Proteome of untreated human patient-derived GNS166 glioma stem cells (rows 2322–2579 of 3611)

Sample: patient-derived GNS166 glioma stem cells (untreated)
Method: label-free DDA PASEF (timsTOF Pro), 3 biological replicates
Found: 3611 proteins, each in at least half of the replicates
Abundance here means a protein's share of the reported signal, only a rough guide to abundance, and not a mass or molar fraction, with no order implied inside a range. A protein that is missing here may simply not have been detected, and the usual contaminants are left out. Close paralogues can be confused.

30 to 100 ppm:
AARS2 (Alanine--tRNA ligase, mitochondrial)
ABCC4 (ATP-binding cassette sub-family C member 4)
ABHD16A (Phosphatidylserine lipase ABHD16A)
ABI1 (Abl interactor 1)
ACADSB (Short/branched chain specific acyl-CoA dehydrogenase, mitochondrial)
ACAP2 (Arf-GAP with coiled-coil, ANK repeat and PH domain-containing protein 2)
ACSF2 (Medium-chain acyl-CoA ligase ACSF2, mitochondrial)
ACSS1 (Acetyl-coenzyme A synthetase 2-like, mitochondrial)
ACTBL2 (Beta-actin-like protein 2)
ACTR10 (Actin-related protein 10)
AGPAT5 (1-acyl-sn-glycerol-3-phosphate acyltransferase epsilon)
AIDA (Axin interactor, dorsalization-associated protein)
AK6 (Adenylate kinase isoenzyme 6)
ANAPC2 (Anaphase-promoting complex subunit 2)
ANO10 (Anoctamin-10)
APLP2 (Amyloid beta precursor like protein 2)
ARHGAP35 (Rho GTPase-activating protein 35)
ARID1A (AT-rich interactive domain-containing protein 1A)
ATAD2 (ATPase family AAA domain-containing protein 2)
ATAD3A (ATPase family AAA domain-containing protein 3A)
ATG9A (Autophagy-related protein 9A)
ATL1 (Atlastin-1)
ATP5ME (ATP synthase F(0) complex subunit e, mitochondrial)
ATP6V0A1 (V-type proton ATPase 116 kDa subunit a 1)
C11orf54 (Ester hydrolase C11orf54)
C11orf98 (Uncharacterized protein C11orf98)
CA8 (Carbonic anhydrase-related protein)
CAMK1 (Calcium/calmodulin-dependent protein kinase type 1)
CCDC124 (Coiled-coil domain-containing protein 124)
CCZ1 (Vacuolar fusion protein CCZ1 homolog)
CD276 (CD276 antigen)
CD99 (CD99 antigen)
CFL2 (Cofilin-2)
CHMP4A (Charged multivesicular body protein 4a)
CKAP2 (Cytoskeleton-associated protein 2)
CLASP2 (CLIP-associating protein 2)
CLNS1A (Methylosome subunit pICln)
CLTB (Clathrin light chain B)
CMTR1 (Cap-specific mRNA (nucleoside-2'-O-)-methyltransferase 1)
CNN1 (Calponin-1)
CNOT3 (CCR4-NOT transcription complex subunit 3)
COG1 (Conserved oligomeric Golgi complex subunit 1)
COL18A1 (Collagen alpha-1(XVIII) chain)
CPD (Carboxypeptidase D)
CRMP1 (Dihydropyrimidinase-related protein 1)
CTR9 (RNA polymerase-associated protein CTR9 homolog)
CUL1 (Cullin-1)
CUL4A (Cullin-4A)
CUL5 (Cullin-5)
CWC22 (Pre-mRNA-splicing factor CWC22 homolog)
DAGLB (Diacylglycerol lipase-beta)
DBI (Acyl-CoA-binding protein)
DCAKD (Dephospho-CoA kinase domain-containing protein)
DDX56 (Probable ATP-dependent RNA helicase DDX56)
DHX36 (ATP-dependent DNA/RNA helicase DHX36)
DIDO1 (Death-inducer obliterator 1)
DNAJC5 (DnaJ homolog subfamily C member 5)
DNMBP (Dynamin-binding protein)
DNPEP (Aspartyl aminopeptidase)
DPP9 (Dipeptidyl peptidase 9)
DTYMK (Thymidylate kinase)
DYNLT3 (Dynein light chain Tctex-type 3)
EFHD2 (EF-hand domain-containing protein D2)
EIF2B5 (Translation initiation factor eIF2B subunit epsilon)
EIF4B (Eukaryotic translation initiation factor 4B)
ELOVL1 (Very long chain fatty acid elongase 1)
EMC10 (ER membrane protein complex subunit 10)
EMC4 (ER membrane protein complex subunit 4)
ENAH (Protein enabled homolog)
EPM2AIP1 (EPM2A-interacting protein 1)
ERGIC3 (Endoplasmic reticulum-Golgi intermediate compartment protein 3)
ETHE1 (Persulfide dioxygenase ETHE1, mitochondrial)
EXOG (Nuclease EXOG, mitochondrial)
EXOSC4 (Exosome complex component RRP41)
EXOSC8 (Exosome complex component RRP43)
F3 (Tissue factor)
FADS1 (Acyl-CoA (8-3)-desaturase)
FAR1 (Fatty acyl-CoA reductase 1)
FDXR (NADPH:adrenodoxin oxidoreductase, mitochondrial)
FGF2 (Fibroblast growth factor 2)
FIS1 (Mitochondrial fission 1 protein)
FKBP1A (Peptidyl-prolyl cis-trans isomerase FKBP1A)
FLAD1 (FAD synthase)
FNDC3A (Fibronectin type-III domain-containing protein 3A)
FTSJ1 (tRNA (cytidine(32)/guanosine(34)-2'-O)-methyltransferase)
FTSJ3 (pre-rRNA 2'-O-ribose RNA methyltransferase FTSJ3)
FUNDC2 (FUN14 domain-containing protein 2)
FYCO1 (FYVE and coiled-coil domain-containing protein 1)
FYTTD1 (UAP56-interacting factor)
GATD3B (Glutamine amidotransferase-like class 1 domain-containing protein 3B mitochondrial)
GET4 (Golgi to ER traffic protein 4 homolog)
GFPT2 (Glutamine--fructose-6-phosphate aminotransferase [isomerizing] 2)
GK (Glycerol kinase)
GLDC (Glycine dehydrogenase (decarboxylating), mitochondrial)
GLMN (Glomulin)
GPALPP1 (GPALPP motifs-containing protein 1)
GPAT3 (Glycerol-3-phosphate acyltransferase 3)
GPD1L (Glycerol-3-phosphate dehydrogenase 1-like protein)
GPR89B (Golgi pH regulator B)
GPT2 (Alanine aminotransferase 2)
GRB2 (Growth factor receptor-bound protein 2)
GRWD1 (Glutamate-rich WD repeat-containing protein 1)
GSK3B (Glycogen synthase kinase-3 beta)
GTF2E2 (Transcription initiation factor IIE subunit beta)
H6PD (GDH/6PGL endoplasmic bifunctional protein)
HEATR3 (HEAT repeat-containing protein 3)
HELLS (Lymphoid-specific helicase)
HEXA (Beta-hexosaminidase subunit alpha)
HIKESHI (Protein Hikeshi)
HIP1 (Huntingtin-interacting protein 1)
HMCES (Abasic site processing protein HMCES)
HPF1 (Histone PARylation factor 1)
HSPA13 (Heat shock 70 kDa protein 13)
ILKAP (Integrin-linked kinase-associated serine/threonine phosphatase 2C)
INF2 (Inverted formin-2)
INTS13 (Integrator complex subunit 13)
IPO11 (Importin-11)
IQGAP3 (Ras GTPase-activating-like protein IQGAP3)
IRGQ (Immunity-related GTPase family Q protein)
KIFBP (KIF-binding protein)
KLC4 (Kinesin light chain 4)
LPIN1 (Phosphatidate phosphatase LPIN1)
LRRC57 (Leucine-rich repeat-containing protein 57)
LRRC8D (Volume-regulated anion channel subunit LRRC8D)
LSM14A (Protein LSM14 homolog A)
LYPLA1 (Acyl-protein thioesterase 1)
MAD1L1 (Mitotic spindle assembly checkpoint protein MAD1)
MAK16 (Protein MAK16 homolog)
MAP2K3 (Dual specificity mitogen-activated protein kinase kinase 3)
MCU (Calcium uniporter protein, mitochondrial)
MCUR1 (Mitochondrial calcium uniporter regulator 1)
MED24 (Mediator of RNA polymerase II transcription subunit 24)
METTL15 (12S rRNA N(4)-cytidine methyltransferase METTL15)
METTL16 (RNA N(6)-adenosine-methyltransferase METTL16)
MFN2 (Mitofusin-2)
MGME1 (Mitochondrial genome maintenance exonuclease 1)
MICALL1 (MICAL-like protein 1)
MICU2 (Calcium uptake protein 2, mitochondrial)
MMGT1 (ER membrane protein complex subunit 5)
MON2 (Protein MON2 homolog)
MPST (3-mercaptopyruvate sulfurtransferase)
MRPL47 (Large ribosomal subunit protein uL29m)
MRPS21 (Small ribosomal subunit protein bS21m)
MSH3 (DNA mismatch repair protein Msh3)
MTHFD2 (Bifunctional methylenetetrahydrofolate dehydrogenase/cyclohydrolase, mitochondrial)
MTR (Methionine synthase)
MYO18A (Unconventional myosin-XVIIIa)
NCSTN (Nicastrin)
NDUFA12 (NADH dehydrogenase [ubiquinone] 1 alpha subcomplex subunit 12)
NDUFA6 (NADH dehydrogenase [ubiquinone] 1 alpha subcomplex subunit 6)
NDUFB8 (NADH dehydrogenase [ubiquinone] 1 beta subcomplex subunit 8, mitochondrial)
NDUFS8 (NADH dehydrogenase [ubiquinone] iron-sulfur protein 8, mitochondrial)
NEK7 (Serine/threonine-protein kinase Nek7)
NIF3L1 (NIF3-like protein 1)
NIT1 (Deaminated glutathione amidase)
NLE1 (Notchless protein homolog 1)
NOL10 (Nucleolar protein 10)
NOL11 (Nucleolar protein 11)
NOLC1 (Nucleolar and coiled-body phosphoprotein 1)
NPC1 (NPC intracellular cholesterol transporter 1)
NRAS (GTPase NRas)
NUDCD1 (NudC domain-containing protein 1)
NUP42 (Nucleoporin NUP42)
NUP88 (Nuclear pore complex protein Nup88)
NXF1 (Nuclear RNA export factor 1)
OSBPL6 (Oxysterol-binding protein-related protein 6)
PAXBP1 (PAX3- and PAX7-binding protein 1)
PBDC1 (Protein PBDC1)
PDCL3 (Phosducin-like protein 3)
PELP1 (Proline-, glutamic acid- and leucine-rich protein 1)
PGP (Glycerol-3-phosphate phosphatase)
PI4K2A (Phosphatidylinositol 4-kinase type 2-alpha)
PI4KB (Phosphatidylinositol 4-kinase beta)
PIK3C3 (Phosphatidylinositol 3-kinase catalytic subunit type 3)
PIP4P1 (Type 1 phosphatidylinositol 4,5-bisphosphate 4-phosphatase)
PMVK (Phosphomevalonate kinase)
POLD2 (DNA polymerase delta subunit 2)
PPP2R1B (Serine/threonine-protein phosphatase 2A 65 kDa regulatory subunit A beta isoform)
PPP2R2A (Serine/threonine-protein phosphatase 2A 55 kDa regulatory subunit B alpha isoform)
PPP2R5E (Serine/threonine-protein phosphatase 2A 56 kDa regulatory subunit epsilon isoform)
PRIM1 (DNA primase small subunit)
PSMB7 (Proteasome subunit beta type-7)
PSMD10 (26S proteasome non-ATPase regulatory subunit 10)
PUS1 (Pseudouridylate synthase 1 homolog)
PVR (Poliovirus receptor)
PXN (Paxillin)
QDPR (Dihydropteridine reductase)
QKI (KH domain-containing RNA-binding protein QKI)
QPCTL (Glutaminyl-peptide cyclotransferase-like protein)
RAPH1 (Ras-associated and pleckstrin homology domains-containing protein 1)
RBM12B (RNA-binding protein 12B)
RBM4 (RNA-binding protein 4)
RETSAT (All-trans-retinol 13,14-reductase)
RIPOR2 (Rho family-interacting cell polarization regulator 2)
RMC1 (Regulator of MON1-CCZ1 complex)
RNGTT (mRNA-capping enzyme)
RPAP3 (RNA polymerase II-associated protein 3)
RPTOR (Regulatory-associated protein of mTOR)
RRAGA (Ras-related GTP-binding protein A)
RRP1B (Ribosomal RNA processing protein 1 homolog B)
SCP2 (Sterol carrier protein 2)
SEC23IP (SEC23-interacting protein)
SH3PXD2B (SH3 and PX domain-containing protein 2B)
SIGMAR1 (Sigma non-opioid intracellular receptor 1)
SLAIN2 (SLAIN motif-containing protein 2)
SLC1A3 (Excitatory amino acid transporter 1)
SLC25A20 (Mitochondrial carnitine/acylcarnitine carrier protein)
SLC30A1 (Proton-coupled zinc antiporter SLC30A1)
SNRPB2 (U2 small nuclear ribonucleoprotein B'')
SREK1 (Splicing regulatory glutamine/lysine-rich protein 1)
SRSF10 (Serine/arginine-rich splicing factor 10)
SRSF6 (Serine/arginine-rich splicing factor 6)
SSR1 (Translocon-associated protein subunit alpha)
STK10 (Serine/threonine-protein kinase 10)
STK3 (Serine/threonine-protein kinase 3)
STK38 (Serine/threonine-protein kinase 38)
STX16 (Syntaxin-16)
SUPV3L1 (ATP-dependent RNA helicase SUPV3L1, mitochondrial)
SUZ12 (Polycomb protein SUZ12)
TAMM41 (Phosphatidate cytidylyltransferase, mitochondrial)
TASOR (Protein TASOR)
THG1L (Probable tRNA(His) guanylyltransferase)
TJP2 (Tight junction protein 2)
TMA7 (Translation machinery-associated protein 7)
TMED5 (Transmembrane emp24 domain-containing protein 5)
TMEM126A (Transmembrane protein 126A)
TMEM209 (Transmembrane protein 209)
TMTC3 (Protein O-mannosyl-transferase TMTC3)
TMX2 (Thioredoxin-related transmembrane protein 2)
TRIM47 (E3 ubiquitin-protein ligase TRIM47)
TRMT1 (tRNA (guanine(26)-N(2))-dimethyltransferase)
TRMT1L (tRNA (guanine(27)-N(2))-dimethyltransferase)
TTC39B (Tetratricopeptide repeat protein 39B)
TTK (Dual specificity protein kinase TTK)
TYMS (Thymidylate synthase)
UBE2E1 (Ubiquitin-conjugating enzyme E2 E1)
UBE2N (Ubiquitin-conjugating enzyme E2 N)
UBE2R2 (Ubiquitin-conjugating enzyme E2 R2)
UBE3A (Ubiquitin-protein ligase E3A)
UBE4B (Ubiquitin conjugation factor E4 B)
UBL4A (Ubiquitin-like protein 4A)
UEVLD (Ubiquitin-conjugating enzyme E2 variant 3)
USP24 (Ubiquitin carboxyl-terminal hydrolase 24)
USP47 (Ubiquitin carboxyl-terminal hydrolase 47)
USP48 (Ubiquitin carboxyl-terminal hydrolase 48)
WAPL (Wings apart-like protein homolog)
WDR18 (WD repeat-containing protein 18)
WDR4 (tRNA (guanine-N(7)-)-methyltransferase non-catalytic subunit WDR4)
WDR47 (WD repeat-containing protein 47)
WDR74 (WD repeat-containing protein 74)
XAB2 (Pre-mRNA-splicing factor SYF1)
XPC (DNA repair protein complementing XP-C cells)
XPO6 (Exportin-6)
XRN1 (5'-3' exoribonuclease 1)
YTHDC2 (3'-5' RNA helicase YTHDC2)
YTHDF2 (YTH domain-containing family protein 2)
ZC3H14 (Zinc finger CCCH domain-containing protein 14)
ZCCHC8 (Zinc finger CCHC domain-containing protein 8)